## ENSRNOG00000069655, Glyceraldehyde 3-phosphate dehydrogenase NAD(P) binding domain-containing protein, Rattus norvegicus

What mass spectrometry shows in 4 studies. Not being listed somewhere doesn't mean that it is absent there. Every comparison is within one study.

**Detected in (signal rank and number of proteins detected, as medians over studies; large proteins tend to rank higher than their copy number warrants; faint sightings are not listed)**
• skeletal muscle	rank 17 of 3400 (1 study)
• NR8383 cells	rank 36 of 6000 (1 study)
• testis	rank 190 of 4400 (2 studies, 95 to 290)
• lung	rank 270 of 7600 (2 studies, 170 to 370)

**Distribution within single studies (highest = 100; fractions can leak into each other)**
• skeletal muscle 100, kidney 12, testis 4, lung 3

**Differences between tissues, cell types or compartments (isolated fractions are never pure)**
• Rattus norvegicus; lung vs kidney: 4.5× lower (n=4)
• Rattus norvegicus; leg muscle vs kidney: 9× higher (n=4)
• Rattus norvegicus; testis vs kidney: 2.7× lower (n=4)